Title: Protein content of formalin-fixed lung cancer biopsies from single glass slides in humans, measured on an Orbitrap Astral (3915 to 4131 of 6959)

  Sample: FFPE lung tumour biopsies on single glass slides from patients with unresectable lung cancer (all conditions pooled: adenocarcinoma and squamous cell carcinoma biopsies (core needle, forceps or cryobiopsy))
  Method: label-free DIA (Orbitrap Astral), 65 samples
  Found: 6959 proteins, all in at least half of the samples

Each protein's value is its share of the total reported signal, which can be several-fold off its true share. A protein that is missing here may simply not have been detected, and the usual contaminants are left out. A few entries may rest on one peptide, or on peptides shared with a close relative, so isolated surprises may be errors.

{"rank": 3915, "gene": "ATXN3", "share (ppm)": 26, "detected in": "62/65"}
{"rank": 3916, "gene": "PCID2", "share (ppm)": 26, "detected in": "58/65"}
{"rank": 3917, "gene": "PIGT", "share (ppm)": 26, "detected in": "63/65"}
{"rank": 3918, "gene": "BUD23", "share (ppm)": 26, "detected in": "62/65"}
{"rank": 3919, "gene": "COG5", "share (ppm)": 26, "detected in": "63/65"}
{"rank": 3920, "gene": "PDCD11", "share (ppm)": 26, "detected in": "62/65"}
{"rank": 3921, "gene": "PRPF38A", "share (ppm)": 26, "detected in": "63/65"}
{"rank": 3922, "gene": "KIF1C", "share (ppm)": 26, "detected in": "62/65"}
{"rank": 3923, "gene": "RNF7", "share (ppm)": 26, "detected in": "39/65"}
{"rank": 3924, "gene": "POLR1D", "share (ppm)": 26, "detected in": "58/65"}
{"rank": 3925, "gene": "RENBP", "share (ppm)": 26, "detected in": "61/65"}
{"rank": 3926, "gene": "NEDD4L", "share (ppm)": 26, "detected in": "54/65"}
{"rank": 3927, "gene": "UAP1", "share (ppm)": 26, "detected in": "63/65"}
{"rank": 3928, "gene": "GSDMD", "share (ppm)": 26, "detected in": "60/65"}
{"rank": 3929, "gene": "TJP2", "share (ppm)": 26, "detected in": "37/65"}
{"rank": 3930, "gene": "PIH1D1", "share (ppm)": 26, "detected in": "62/65"}
{"rank": 3931, "gene": "CMTM3", "share (ppm)": 26, "detected in": "55/65"}
{"rank": 3932, "gene": "LARP7", "share (ppm)": 26, "detected in": "62/65"}
{"rank": 3933, "gene": "NUDCD1", "share (ppm)": 26, "detected in": "63/65"}
{"rank": 3934, "gene": "RAB12", "share (ppm)": 26, "detected in": "63/65"}
{"rank": 3935, "gene": "LCLAT1", "share (ppm)": 26, "detected in": "61/65"}
{"rank": 3936, "gene": "CEBPB", "share (ppm)": 26, "detected in": "60/65"}
{"rank": 3937, "gene": "TRAPPC6B", "share (ppm)": 26, "detected in": "58/65"}
{"rank": 3938, "gene": "CD99L2", "share (ppm)": 26, "detected in": "58/65"}
{"rank": 3939, "gene": "RTN1", "share (ppm)": 26, "detected in": "61/65"}
{"rank": 3940, "gene": "SLC44A1", "share (ppm)": 26, "detected in": "58/65"}
{"rank": 3941, "gene": "ANXA13", "share (ppm)": 26, "detected in": "52/65"}
{"rank": 3942, "gene": "MRM3", "share (ppm)": 26, "detected in": "56/65"}
{"rank": 3943, "gene": "SERPINE1", "share (ppm)": 26, "detected in": "54/65"}
{"rank": 3944, "gene": "SLC4A2", "share (ppm)": 26, "detected in": "62/65"}
{"rank": 3945, "gene": "TJAP1", "share (ppm)": 26, "detected in": "61/65"}
{"rank": 3946, "gene": "POLR2G", "share (ppm)": 26, "detected in": "62/65"}
{"rank": 3947, "gene": "DHX16", "share (ppm)": 26, "detected in": "62/65"}
{"rank": 3948, "gene": "DTNA", "share (ppm)": 26, "detected in": "46/65"}
{"rank": 3949, "gene": "DST", "share (ppm)": 26, "detected in": "64/65"}
{"rank": 3950, "gene": "MSLN", "share (ppm)": 26, "detected in": "55/65"}
{"rank": 3951, "gene": "LDAF1", "share (ppm)": 25, "detected in": "51/65"}
{"rank": 3952, "gene": "SURF1", "share (ppm)": 25, "detected in": "62/65"}
{"rank": 3953, "gene": "RBM26", "share (ppm)": 25, "detected in": "62/65"}
{"rank": 3954, "gene": "MTMR6", "share (ppm)": 25, "detected in": "62/65"}
{"rank": 3955, "gene": "PDGFRB", "share (ppm)": 25, "detected in": "61/65"}
{"rank": 3956, "gene": "BYSL", "share (ppm)": 25, "detected in": "62/65"}
{"rank": 3957, "gene": "ATPAF1", "share (ppm)": 25, "detected in": "59/65"}
{"rank": 3958, "gene": "INPPL1", "share (ppm)": 25, "detected in": "63/65"}
{"rank": 3959, "gene": "STUB1", "share (ppm)": 25, "detected in": "63/65"}
{"rank": 3960, "gene": "C11orf98", "share (ppm)": 25, "detected in": "51/65"}
{"rank": 3961, "gene": "CHMP7", "share (ppm)": 25, "detected in": "63/65"}
{"rank": 3962, "gene": "AUH", "share (ppm)": 25, "detected in": "60/65"}
{"rank": 3963, "gene": "TUBGCP3", "share (ppm)": 25, "detected in": "63/65"}
{"rank": 3964, "gene": "AFG2A", "share (ppm)": 25, "detected in": "61/65"}
{"rank": 3965, "gene": "SPARCL1", "share (ppm)": 25, "detected in": "46/65"}
{"rank": 3966, "gene": "AIFM2", "share (ppm)": 25, "detected in": "59/65"}
{"rank": 3967, "gene": "ZC2HC1A", "share (ppm)": 25, "detected in": "62/65"}
{"rank": 3968, "gene": "WDR11", "share (ppm)": 25, "detected in": "62/65"}
{"rank": 3969, "gene": "KIFBP", "share (ppm)": 25, "detected in": "59/65"}
{"rank": 3970, "gene": "UBAP2", "share (ppm)": 25, "detected in": "62/65"}
{"rank": 3971, "gene": "ARFIP2", "share (ppm)": 25, "detected in": "62/65"}
{"rank": 3972, "gene": "SPNS1", "share (ppm)": 25, "detected in": "61/65"}
{"rank": 3973, "gene": "REXO4", "share (ppm)": 25, "detected in": "46/65"}
{"rank": 3974, "gene": "GPHN", "share (ppm)": 25, "detected in": "64/65"}
{"rank": 3975, "gene": "CEP170", "share (ppm)": 25, "detected in": "62/65"}
{"rank": 3976, "gene": "AKT1", "share (ppm)": 25, "detected in": "59/65"}
{"rank": 3977, "gene": "INTS1", "share (ppm)": 25, "detected in": "58/65"}
{"rank": 3978, "gene": "POLR1A", "share (ppm)": 25, "detected in": "61/65"}
{"rank": 3979, "gene": "ETV6", "share (ppm)": 25, "detected in": "61/65"}
{"rank": 3980, "gene": "YY1", "share (ppm)": 25, "detected in": "46/65"}
{"rank": 3981, "gene": "DNLZ", "share (ppm)": 25, "detected in": "52/65"}
{"rank": 3982, "gene": "TFIP11", "share (ppm)": 25, "detected in": "62/65"}
{"rank": 3983, "gene": "LZTFL1", "share (ppm)": 25, "detected in": "62/65"}
{"rank": 3984, "gene": "CD109", "share (ppm)": 25, "detected in": "62/65"}
{"rank": 3985, "gene": "RAB34", "share (ppm)": 25, "detected in": "62/65"}
{"rank": 3986, "gene": "TIMM29", "share (ppm)": 25, "detected in": "59/65"}
{"rank": 3987, "gene": "BDH1", "share (ppm)": 25, "detected in": "58/65"}
{"rank": 3988, "gene": "EPCAM", "share (ppm)": 25, "detected in": "61/65"}
{"rank": 3989, "gene": "CBL", "share (ppm)": 25, "detected in": "62/65"}
{"rank": 3990, "gene": "TOR1A", "share (ppm)": 25, "detected in": "62/65"}
{"rank": 3991, "gene": "EMG1", "share (ppm)": 25, "detected in": "46/65"}
{"rank": 3992, "gene": "B3GALT6", "share (ppm)": 25, "detected in": "62/65"}
{"rank": 3993, "gene": "VTI1A", "share (ppm)": 25, "detected in": "62/65"}
{"rank": 3994, "gene": "CTDP1", "share (ppm)": 25, "detected in": "63/65"}
{"rank": 3995, "gene": "PSPH", "share (ppm)": 25, "detected in": "56/65"}
{"rank": 3996, "gene": "AIDA", "share (ppm)": 25, "detected in": "63/65"}
{"rank": 3997, "gene": "TXNDC9", "share (ppm)": 25, "detected in": "56/65"}
{"rank": 3998, "gene": "SLC30A9", "share (ppm)": 25, "detected in": "62/65"}
{"rank": 3999, "gene": "CLYBL", "share (ppm)": 25, "detected in": "61/65"}
{"rank": 4000, "gene": "ZFP36L1", "share (ppm)": 25, "detected in": "51/65"}
{"rank": 4001, "gene": "PPIC", "share (ppm)": 25, "detected in": "60/65"}
{"rank": 4002, "gene": "ADA", "share (ppm)": 25, "detected in": "60/65"}
{"rank": 4003, "gene": "CANT1", "share (ppm)": 25, "detected in": "61/65"}
{"rank": 4004, "gene": "PAK1IP1", "share (ppm)": 25, "detected in": "54/65"}
{"rank": 4005, "gene": "EPS8L1", "share (ppm)": 25, "detected in": "57/65"}
{"rank": 4006, "gene": "ACOX3", "share (ppm)": 25, "detected in": "64/65"}
{"rank": 4007, "gene": "COPS8", "share (ppm)": 25, "detected in": "64/65"}
{"rank": 4008, "gene": "RPS4Y1", "share (ppm)": 25, "detected in": "40/65"}
{"rank": 4009, "gene": "RDH13", "share (ppm)": 25, "detected in": "63/65"}
{"rank": 4010, "gene": "SUMF1", "share (ppm)": 25, "detected in": "57/65"}
{"rank": 4011, "gene": "DNAJB2", "share (ppm)": 25, "detected in": "65/65"}
{"rank": 4012, "gene": "OTUD4", "share (ppm)": 25, "detected in": "63/65"}
{"rank": 4013, "gene": "HSDL1", "share (ppm)": 25, "detected in": "63/65"}
{"rank": 4014, "gene": "HSPA14", "share (ppm)": 25, "detected in": "61/65"}
{"rank": 4015, "gene": "STK10", "share (ppm)": 25, "detected in": "63/65"}
{"rank": 4016, "gene": "LAIR1", "share (ppm)": 25, "detected in": "59/65"}
{"rank": 4017, "gene": "POLDIP2", "share (ppm)": 25, "detected in": "63/65"}
{"rank": 4018, "gene": "MPHOSPH10", "share (ppm)": 25, "detected in": "58/65"}
{"rank": 4019, "gene": "ITGA3", "share (ppm)": 25, "detected in": "64/65"}
{"rank": 4020, "gene": "GEMIN8", "share (ppm)": 25, "detected in": "42/65"}
{"rank": 4021, "gene": "TIMM8A", "share (ppm)": 25, "detected in": "61/65"}
{"rank": 4022, "gene": "C8orf33", "share (ppm)": 25, "detected in": "58/65"}
{"rank": 4023, "gene": "RPL22L1", "share (ppm)": 25, "detected in": "51/65"}
{"rank": 4024, "gene": "PCM1", "share (ppm)": 25, "detected in": "63/65"}
{"rank": 4025, "gene": "CELSR1", "share (ppm)": 25, "detected in": "59/65"}
{"rank": 4026, "gene": "PEX11B", "share (ppm)": 25, "detected in": "62/65"}
{"rank": 4027, "gene": "FTO", "share (ppm)": 24, "detected in": "62/65"}
{"rank": 4028, "gene": "RELCH", "share (ppm)": 24, "detected in": "62/65"}
{"rank": 4029, "gene": "CDK9", "share (ppm)": 24, "detected in": "62/65"}
{"rank": 4030, "gene": "MRPS14", "share (ppm)": 24, "detected in": "64/65"}
{"rank": 4031, "gene": "FGFR1OP2", "share (ppm)": 24, "detected in": "64/65"}
{"rank": 4032, "gene": "EBAG9", "share (ppm)": 24, "detected in": "61/65"}
{"rank": 4033, "gene": "HOMER3", "share (ppm)": 24, "detected in": "58/65"}
{"rank": 4034, "gene": "ATM", "share (ppm)": 24, "detected in": "62/65"}
{"rank": 4035, "gene": "DOCK11", "share (ppm)": 24, "detected in": "62/65"}
{"rank": 4036, "gene": "TMPPE", "share (ppm)": 24, "detected in": "60/65"}
{"rank": 4037, "gene": "METRNL", "share (ppm)": 24, "detected in": "53/65"}
{"rank": 4038, "gene": "MAPKAPK2", "share (ppm)": 24, "detected in": "63/65"}
{"rank": 4039, "gene": "ALPL", "share (ppm)": 24, "detected in": "58/65"}
{"rank": 4040, "gene": "BICD2", "share (ppm)": 24, "detected in": "62/65"}
{"rank": 4041, "gene": "ELMO2", "share (ppm)": 24, "detected in": "62/65"}
{"rank": 4042, "gene": "PPP2R5A", "share (ppm)": 24, "detected in": "65/65"}
{"rank": 4043, "gene": "GSK3B", "share (ppm)": 24, "detected in": "61/65"}
{"rank": 4044, "gene": "CFP", "share (ppm)": 24, "detected in": "51/65"}
{"rank": 4045, "gene": "SNX15", "share (ppm)": 24, "detected in": "64/65"}
{"rank": 4046, "gene": "MSRB3", "share (ppm)": 24, "detected in": "59/65"}
{"rank": 4047, "gene": "PACSIN3", "share (ppm)": 24, "detected in": "60/65"}
{"rank": 4048, "gene": "PDXP", "share (ppm)": 24, "detected in": "59/65"}
{"rank": 4049, "gene": "POGLUT1", "share (ppm)": 24, "detected in": "63/65"}
{"rank": 4050, "gene": "RETN", "share (ppm)": 24, "detected in": "50/65"}
{"rank": 4051, "gene": "N4BP1", "share (ppm)": 24, "detected in": "60/65"}
{"rank": 4052, "gene": "MMP2", "share (ppm)": 24, "detected in": "59/65"}
{"rank": 4053, "gene": "STK38L", "share (ppm)": 24, "detected in": "60/65"}
{"rank": 4054, "gene": "SHTN1", "share (ppm)": 24, "detected in": "62/65"}
{"rank": 4055, "gene": "DUS2", "share (ppm)": 24, "detected in": "54/65"}
{"rank": 4056, "gene": "DCAKD", "share (ppm)": 24, "detected in": "61/65"}
{"rank": 4057, "gene": "COQ6", "share (ppm)": 24, "detected in": "62/65"}
{"rank": 4058, "gene": "VCAM1", "share (ppm)": 24, "detected in": "59/65"}
{"rank": 4059, "gene": "LRCH3", "share (ppm)": 24, "detected in": "60/65"}
{"rank": 4060, "gene": "ITPRID2", "share (ppm)": 24, "detected in": "62/65"}
{"rank": 4061, "gene": "CUTC", "share (ppm)": 24, "detected in": "58/65"}
{"rank": 4062, "gene": "PADI2", "share (ppm)": 24, "detected in": "64/65"}
{"rank": 4063, "gene": "CLPX", "share (ppm)": 24, "detected in": "63/65"}
{"rank": 4064, "gene": "ARFGEF2", "share (ppm)": 24, "detected in": "62/65"}
{"rank": 4065, "gene": "GBP5", "share (ppm)": 24, "detected in": "57/65"}
{"rank": 4066, "gene": "PUM2", "share (ppm)": 24, "detected in": "62/65"}
{"rank": 4067, "gene": "PDE4DIP", "share (ppm)": 24, "detected in": "64/65"}
{"rank": 4068, "gene": "ZW10", "share (ppm)": 24, "detected in": "63/65"}
{"rank": 4069, "gene": "ITGAL", "share (ppm)": 24, "detected in": "60/65"}
{"rank": 4070, "gene": "POU2F1", "share (ppm)": 24, "detected in": "54/65"}
{"rank": 4071, "gene": "FBN2", "share (ppm)": 24, "detected in": "49/65"}
{"rank": 4072, "gene": "VPS52", "share (ppm)": 24, "detected in": "64/65"}
{"rank": 4073, "gene": "NMRAL1", "share (ppm)": 24, "detected in": "58/65"}
{"rank": 4074, "gene": "NOL6", "share (ppm)": 24, "detected in": "62/65"}
{"rank": 4075, "gene": "IFIT1", "share (ppm)": 24, "detected in": "60/65"}
{"rank": 4076, "gene": "ELP1", "share (ppm)": 24, "detected in": "61/65"}
{"rank": 4077, "gene": "MEGF6", "share (ppm)": 24, "detected in": "47/65"}
{"rank": 4078, "gene": "SCGB1D2", "share (ppm)": 24, "detected in": "62/65"}
{"rank": 4079, "gene": "PON1", "share (ppm)": 24, "detected in": "58/65"}
{"rank": 4080, "gene": "CHD1L", "share (ppm)": 24, "detected in": "61/65"}
{"rank": 4081, "gene": "HSPB6", "share (ppm)": 24, "detected in": "54/65"}
{"rank": 4082, "gene": "PPIG", "share (ppm)": 24, "detected in": "61/65"}
{"rank": 4083, "gene": "NRP1", "share (ppm)": 24, "detected in": "62/65"}
{"rank": 4084, "gene": "ARHGAP30", "share (ppm)": 24, "detected in": "61/65"}
{"rank": 4085, "gene": "PPP1R12C", "share (ppm)": 24, "detected in": "64/65"}
{"rank": 4086, "gene": "PPP1R21", "share (ppm)": 24, "detected in": "62/65"}
{"rank": 4087, "gene": "PHACTR2", "share (ppm)": 24, "detected in": "53/65"}
{"rank": 4088, "gene": "NDRG3", "share (ppm)": 24, "detected in": "62/65"}
{"rank": 4089, "gene": "KRR1", "share (ppm)": 24, "detected in": "61/65"}
{"rank": 4090, "gene": "INTS4", "share (ppm)": 24, "detected in": "60/65"}
{"rank": 4091, "gene": "RTN4IP1", "share (ppm)": 24, "detected in": "64/65"}
{"rank": 4092, "gene": "UTP3", "share (ppm)": 24, "detected in": "58/65"}
{"rank": 4093, "gene": "RBM47", "share (ppm)": 24, "detected in": "62/65"}
{"rank": 4094, "gene": "DPAGT1", "share (ppm)": 24, "detected in": "42/65"}
{"rank": 4095, "gene": "CRLF3", "share (ppm)": 24, "detected in": "63/65"}
{"rank": 4096, "gene": "LAMTOR5", "share (ppm)": 24, "detected in": "64/65"}
{"rank": 4097, "gene": "SLC12A7", "share (ppm)": 24, "detected in": "57/65"}
{"rank": 4098, "gene": "CMPK2", "share (ppm)": 24, "detected in": "63/65"}
{"rank": 4099, "gene": "LYST", "share (ppm)": 24, "detected in": "52/65"}
{"rank": 4100, "gene": "PLCB3", "share (ppm)": 24, "detected in": "63/65"}
{"rank": 4101, "gene": "LANCL2", "share (ppm)": 24, "detected in": "62/65"}
{"rank": 4102, "gene": "AGFG2", "share (ppm)": 24, "detected in": "59/65"}
{"rank": 4103, "gene": "SH2D4A", "share (ppm)": 24, "detected in": "54/65"}
{"rank": 4104, "gene": "SELPLG", "share (ppm)": 24, "detected in": "55/65"}
{"rank": 4105, "gene": "SPRYD4", "share (ppm)": 24, "detected in": "64/65"}
{"rank": 4106, "gene": "SEMA4B", "share (ppm)": 24, "detected in": "57/65"}
{"rank": 4107, "gene": "GALE", "share (ppm)": 24, "detected in": "62/65"}
{"rank": 4108, "gene": "RBM34", "share (ppm)": 24, "detected in": "58/65"}
{"rank": 4109, "gene": "GOLIM4", "share (ppm)": 24, "detected in": "63/65"}
{"rank": 4110, "gene": "SNCA", "share (ppm)": 24, "detected in": "62/65"}
{"rank": 4111, "gene": "VPS26C", "share (ppm)": 24, "detected in": "61/65"}
{"rank": 4112, "gene": "TRIP11", "share (ppm)": 24, "detected in": "61/65"}
{"rank": 4113, "gene": "GTPBP1", "share (ppm)": 24, "detected in": "64/65"}
{"rank": 4114, "gene": "IFI35", "share (ppm)": 24, "detected in": "62/65"}
{"rank": 4115, "gene": "VPS35L", "share (ppm)": 24, "detected in": "64/65"}
{"rank": 4116, "gene": "CXCL13", "share (ppm)": 24, "detected in": "50/65"}
{"rank": 4117, "gene": "CIAO2B", "share (ppm)": 24, "detected in": "63/65"}
{"rank": 4118, "gene": "IKBKB", "share (ppm)": 24, "detected in": "65/65"}
{"rank": 4119, "gene": "DHX29", "share (ppm)": 24, "detected in": "62/65"}
{"rank": 4120, "gene": "ARSB", "share (ppm)": 24, "detected in": "59/65"}
{"rank": 4121, "gene": "XPNPEP3", "share (ppm)": 24, "detected in": "61/65"}
{"rank": 4122, "gene": "TNPO3", "share (ppm)": 24, "detected in": "62/65"}
{"rank": 4123, "gene": "DDX39A", "share (ppm)": 24, "detected in": "60/65"}
{"rank": 4124, "gene": "RPP30", "share (ppm)": 24, "detected in": "62/65"}
{"rank": 4125, "gene": "UFSP2", "share (ppm)": 24, "detected in": "60/65"}
{"rank": 4126, "gene": "SOWAHC", "share (ppm)": 24, "detected in": "57/65"}
{"rank": 4127, "gene": "TENT4B", "share (ppm)": 24, "detected in": "52/65"}
{"rank": 4128, "gene": "BPIFA1", "share (ppm)": 24, "detected in": "45/65"}
{"rank": 4129, "gene": "PRG3", "share (ppm)": 24, "detected in": "46/65"}
{"rank": 4130, "gene": "BOD1L1", "share (ppm)": 24, "detected in": "63/65"}
{"rank": 4131, "gene": "FSTL1", "share (ppm)": 24, "detected in": "56/65"}